# TG 18:1_18:1_26:1

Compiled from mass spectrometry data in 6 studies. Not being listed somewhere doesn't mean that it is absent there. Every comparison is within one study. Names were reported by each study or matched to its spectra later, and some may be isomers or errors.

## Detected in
- HCT116 spheroids (Homo sapiens)	1 study
- HT-29 spheroids (Homo sapiens)	1 study
- MIA PaCa-2 cells (Homo sapiens)	1 study
- ear skin (Mus musculus)	1 study
- adipose tissue (Mus musculus)	1 study
- pancreatic tumor cancer cells (Mus musculus)	1 study

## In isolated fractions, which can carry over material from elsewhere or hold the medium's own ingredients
- skeletal muscle, mitochondria (Mus musculus)	1 study